PA 16:0_22:6

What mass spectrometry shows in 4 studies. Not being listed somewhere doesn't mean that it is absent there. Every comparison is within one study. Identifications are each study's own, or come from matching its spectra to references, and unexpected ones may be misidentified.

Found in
* liver (Mus musculus); 2 studies
* hippocampus (Homo sapiens); 1 study
* blood (Homo sapiens); 1 study
* liver tumor (Mus musculus); 1 study